# Schizosaccharomyces pombe SPBC1703.07 Probable ATP-citrate synthase subunit 1

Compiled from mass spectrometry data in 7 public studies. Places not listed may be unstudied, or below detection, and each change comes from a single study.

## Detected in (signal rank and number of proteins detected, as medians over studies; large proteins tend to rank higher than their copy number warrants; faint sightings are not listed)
  cultured cells; no. 110 of 1800 (4 studies, 100 to 180)

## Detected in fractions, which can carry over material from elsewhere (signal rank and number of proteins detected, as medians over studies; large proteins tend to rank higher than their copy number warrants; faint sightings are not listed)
  cultured cells, culture medium; no. 800 of 2800 (1 study)

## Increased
  phosphate starvation for 12 h vs phosphate-replete medium — culture medium of Schizosaccharomyces pombe cells grown in defined synthetic medium for 12 h — 2.1× (n=3)

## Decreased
  phosphate-free medium for 8 h vs before starvation — Schizosaccharomyces pombe whole-cell lysates — 1.4×
  phosphate-free medium for 12 h vs before starvation — Schizosaccharomyces pombe whole-cell lysates — 1.6×
  phosphate-free medium for 24 h vs before starvation — Schizosaccharomyces pombe whole-cell lysates — 2×

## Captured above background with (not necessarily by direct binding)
  Epe1-GFP pull-down vs untagged control — anti-GFP pull-downs from Schizosaccharomyces pombe cells — 2.1× (n=3)
  Epe1ΔN150-GFP pull-down vs untagged control — anti-GFP pull-downs from Schizosaccharomyces pombe cells — 3.1× (n=3)